IDI2 (Methylthioribose-1-phosphate isomerase) in Oryza sativa [Q0ITU1]

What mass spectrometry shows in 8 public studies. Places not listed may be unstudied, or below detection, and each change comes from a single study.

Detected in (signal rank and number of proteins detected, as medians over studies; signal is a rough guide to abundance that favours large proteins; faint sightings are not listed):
• leaf (Oryza sativa with Magnaporthe oryzae); rank 530 of 2300 (1 study)
• leaf; rank 2300 of 6800 (6 studies, 860 to 4100)
• seedling; rank 1900 of 4200 (1 study)
• shoot; rank 2000 of 4300 (1 study)
• shoot (Oryza sativa with Rhizoctonia solani); rank 2100 of 4300 (1 study)
• seed; rank 3000 of 6000 (1 study)